**Os01g0665400 (Ribokinase) in Oryza sativa**

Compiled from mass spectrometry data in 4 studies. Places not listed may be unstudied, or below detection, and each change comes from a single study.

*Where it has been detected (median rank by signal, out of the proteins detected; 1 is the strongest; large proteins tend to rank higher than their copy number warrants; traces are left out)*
  leaf | #1100 of 7800 (3 studies, 970 to 3200)
  seedling | #1400 of 4200 (1 study)
  seed | #2200 of 6000 (1 study)

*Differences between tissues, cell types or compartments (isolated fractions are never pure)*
  Oryza sativa | seed vs leaf | 2.2x lower (n=3)